CTHT_0067970 (Large ribosomal subunit protein uL22), Chaetomium thermophilum

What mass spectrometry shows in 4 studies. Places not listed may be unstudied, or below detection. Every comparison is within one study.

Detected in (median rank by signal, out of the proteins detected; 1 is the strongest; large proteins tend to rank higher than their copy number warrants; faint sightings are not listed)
- cultured cells — #46 of 5000 (1 study)
- mycelium — #1000 of 3700 (1 study)

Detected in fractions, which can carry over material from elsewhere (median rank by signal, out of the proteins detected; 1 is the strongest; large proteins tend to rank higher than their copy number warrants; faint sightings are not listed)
- cultured cells, high-molecular-weight SEC fractions — #85 of 3000 (1 study)

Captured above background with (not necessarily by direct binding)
- IgG-Sepharose TAP pull-outs from mycelium of Chaetomium thermophilum | Naa15 pull-down vs untagged wild-type control | 3.3× (n=3)